# Rattus norvegicus Limch1 (LIM and calponin homology domains 1)

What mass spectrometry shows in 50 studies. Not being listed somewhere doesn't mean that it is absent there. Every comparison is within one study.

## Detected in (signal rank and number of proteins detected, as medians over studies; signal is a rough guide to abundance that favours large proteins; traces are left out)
* lung | #640 of 7600 (2 studies, 450 to 830)
* heart | #920 of 4200 (9 studies, middle half 850 to 1300)
* heart left ventricle | #960 of 3300 (4 studies, 520 to 1400)
* neurointermediate lobe of pituitary | #1500 of 7400 (2 studies, 1300 to 1600)
* frontal cortex | #1400 of 6700 (1 study)
* left ventricle | #1300 of 5400 (1 study)
* skeletal muscle | #1100 of 3400 (1 study)
* right ventricle | #1300 of 5300 (1 study)
* trigeminal ganglion | #1300 of 4800 (1 study)
* cerebellar white matter | #1300 of 4900 (1 study)
* right atrium | #1600 of 5700 (1 study)
* left atrium | #1600 of 5600 (1 study)
* brain | #1400 of 3900 (3 studies, 1200 to 1600)
* cerebellum molecular layer | #1600 of 5100 (1 study)
* hippocampus | #1800 of 4800 (7 studies, 960 to 3400)
* glomerulus | #2100 of 6200 (1 study)
* medial amygdala | #1800 of 4500 (1 study)
* spermatids | #1900 of 4200 (1 study)
* kidney | #2600 of 7300 (3 studies, 2200 to 3100)
* nucleus accumbens | #2400 of 5900 (2 studies, 1800 to 3000)
* cortical neurons | #2100 of 4700 (1 study)
* medial prefrontal cortex | #2100 of 4500 (1 study)
* primitive heart tube | #2900 of 7100 (1 study)
* atrial cardiomyocytes | #2300 of 4400 (1 study)
* cardiomyocytes | #2400 of 4700 (2 studies, 1900 to 2900)
* spermatocytes | #2300 of 4300 (1 study)
* spinal cord | #2900 of 6700 (2 studies, 2200 to 3500)
* kidney tubules | #3100 of 5900 (1 study)
* prostate | #2700 of 3900 (1 study)
* Sertoli cells | #3100 of 4400 (1 study)
* INS-1E cells | #5400 of 10000 (1 study)
* heart primordium | #4700 of 7200 (1 study)

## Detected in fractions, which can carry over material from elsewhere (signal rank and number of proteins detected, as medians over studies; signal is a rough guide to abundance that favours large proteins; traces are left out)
* right ventricle, mitochondria | #670 of 2500 (1 study)
* frontal cortex, synaptosomes | #1400 of 6700 (1 study)
* INS-1E cells, nucleus | #1700 of 9300 (1 study)

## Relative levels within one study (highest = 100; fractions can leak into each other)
* lung 100, skeletal muscle 33, kidney 15, testis 5
* fractions of INS-1E cells: nucleus 100, cytoplasm 12, whole 12, membranes 3

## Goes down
* thapsigargin 200 nM (24 h) vs untreated, in rat INS-1E insulinoma cells: 1.5× (n=2)
* Tbx18 transduction vs GFP transduction, in neonatal rat ventricular myocytes in culture: 2× (n=5)

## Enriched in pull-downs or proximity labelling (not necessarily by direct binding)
* wild-type 14-3-3 pull-down vs K49E mutant 14-3-3 pull-down, both with vehicle, in GST-14-3-3 epsilon pull-downs from cortical neuron lysate of embryonic rats: quantified only in WT vehicle (n=3)

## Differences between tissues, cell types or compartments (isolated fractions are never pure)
* defect callus with scaffold vs contralateral bone, diabetic rats, 21 days, in femoral bone tissue of rats: 1.3× higher (n=4)
* membrane fraction vs total lysate, in Rattus norvegicus INS-1E cells: 5× lower (n=3)
* nucleus vs total lysate, in Rattus norvegicus INS-1E cells: 7.4× higher (n=3)
* tubules vs glomeruli, after ex vivo perifusion, in Rattus norvegicus: 2.7× lower (n=3)
* left atrium vs left ventricle, in heart tissue of rats: 1.6× lower (n=3)
* lung vs kidney, in Rattus norvegicus: 6.4× higher (n=4)
* leg muscle vs kidney, in Rattus norvegicus: 2.5× higher (n=4)
* testis vs kidney, in Rattus norvegicus: 2.7× lower (n=4)

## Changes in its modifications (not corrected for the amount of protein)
* S758 phosphorylation (F1M392): cyclosporine A (3 days) vs saline vehicle, in kidney of Wistar rats: 2.7× higher (n=4)
* S758 phosphorylation (F1M392): cyclosporine A (3 weeks) vs saline vehicle, in kidney of Wistar rats: 1.9× higher (n=4)
* S758 phosphorylation (F1M392): tacrolimus vs DMSO/PEG vehicle, in kidney of Wistar rats: 2.5× higher (n=5)